# Vesicle transport through interaction with t-SNAREs 1A (VTI1A) in Sus scrofa [F1S5L0]

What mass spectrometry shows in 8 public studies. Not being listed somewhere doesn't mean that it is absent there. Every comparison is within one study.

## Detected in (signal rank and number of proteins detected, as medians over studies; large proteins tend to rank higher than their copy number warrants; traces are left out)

  sperm — rank 940 of 1700 (1 study)
  anterior pituitary cells — rank 2100 of 6400 (1 study)
  ileum — rank 1500 of 3300 (1 study)
  pancreas — rank 2400 of 6900 (1 study)
  jejunum — rank 2100 of 3500 (1 study)
  endometrium — rank 2700 of 5100 (1 study)
  lung — rank 3100 of 4600 (1 study)
  pituitary gland — rank 4200 of 6400 (1 study)
  pancreatic ductal organoids — rank 4800 of 8300 (1 study)